== UGP2, UTP--glucose-1-phosphate uridylyltransferase, Felis catus ==

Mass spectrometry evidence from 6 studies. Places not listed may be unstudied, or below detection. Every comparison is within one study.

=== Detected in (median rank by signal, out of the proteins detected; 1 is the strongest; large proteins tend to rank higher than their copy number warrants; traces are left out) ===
oocytes; #71 of 3200 (1 study)
renal medulla; #220 of 2400 (1 study)
renal cortex; #260 of 2600 (1 study)
brain; #270 of 1300 (1 study)
skeletal muscle; #440 of 2100 (1 study)
heart; #300 of 530 (1 study)
blood serum; #630 of 1600 (1 study)
connective tissue; #800 of 1800 (1 study)